lipA (Lipoyl synthase) in Pseudomonas aeruginosa

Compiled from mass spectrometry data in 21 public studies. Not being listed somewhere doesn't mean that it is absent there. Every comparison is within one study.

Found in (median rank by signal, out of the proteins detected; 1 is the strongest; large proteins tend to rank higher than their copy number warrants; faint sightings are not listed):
• cultured cells (Pseudomonas aeruginosa with Pseudomonas phage WCHPA-P1) | no. 470 of 3400 (1 study)
• cultured cells | no. 890 of 2800 (15 studies, middle half 560 to 1200)
• cultured cells (Pseudomonas aeruginosa with Pseudomonas phage phiKZ) | no. 930 of 3000 (2 studies, 570 to 1300)
• pellicle biofilm | no. 1100 of 1800 (1 study)
• intracellular in epithelial cells (Pseudomonas aeruginosa with Homo sapiens) | no. 1900 of 4200 (1 study)

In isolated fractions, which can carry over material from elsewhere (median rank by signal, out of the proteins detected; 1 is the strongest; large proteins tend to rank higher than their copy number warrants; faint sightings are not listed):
• cultured cells, soluble fraction | no. 520 of 2200 (1 study)
• cultured cells, extracellular vesicles | no. 530 of 1800 (1 study)

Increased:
• Pseudomonas aeruginosa cultured in LB medium to early stationary phase; oxaborole-resistant mutant 7 vs wild type: 1.8x (n=4)
• Pseudomonas aeruginosa cultured in LB medium to early stationary phase; oxaborole-resistant mutant 10 vs wild type: 1.6x (n=4)
• Pseudomonas aeruginosa cultured in LB medium to early stationary phase; oxaborole-resistant mutant 11 vs wild type: 1.6x (n=4)
• Pseudomonas aeruginosa UCBPP-PA14 cells in MOPS minimal medium; transition to carbon starvation (immediately after switch) vs 48 h nitrogen starvation: 1.5x (n=4)
• Pseudomonas aeruginosa UCBPP-PA14 cells in MOPS minimal medium; nutrient-replete growth vs 48 h nitrogen starvation: 7x (n=4)
• Pseudomonas aeruginosa PA14 liquid cultures; 3 h vs 1 h of growth: 1.5x (n=4)

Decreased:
• Pseudomonas aeruginosa clinical isolate LESB58 grown in cation-adjusted Mueller-Hinton broth; carbenicillin (4 h) vs untreated 4 h control: 1.6x (n=4)
• Pseudomonas aeruginosa PA14 liquid cultures; 10 h vs 1 h of growth: 1.6x (n=4)

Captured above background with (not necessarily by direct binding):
• probe-labelled, biotin-enriched proteins from Pseudomonas aeruginosa PAO1 cells; heme probe IW02 vs DMSO: 2.2x (n=4)